== Arabidopsis thaliana AHL15 (AT-hook motif nuclear-localized protein 15) [Q9M2S3] ==

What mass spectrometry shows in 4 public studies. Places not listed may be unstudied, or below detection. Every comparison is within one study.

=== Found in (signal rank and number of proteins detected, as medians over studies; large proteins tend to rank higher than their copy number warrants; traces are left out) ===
seed — rank 3300 of 7800 (1 study)

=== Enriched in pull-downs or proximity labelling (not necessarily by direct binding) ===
VRN1-FLAG line #37 IP vs IP in wild type without the transgene — anti-FLAG immunoprecipitates from crosslinked nuclei of Arabidopsis thaliana seedlings — 5.2-fold (n=2)
ACINUSΔRSB-TurboID vs TurboID-YFP control — streptavidin pull-downs from 10-day-old Arabidopsis thaliana seedlings — quantified only in ACINUS ΔRSB-TurboID (n=3)

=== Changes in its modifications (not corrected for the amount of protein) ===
S55 and/or S57 phosphorylation (Q9M2S3): phosphate vs phosphate-starved — Arabidopsis thaliana suspension cell cultures — 3.3-fold lower (n=4)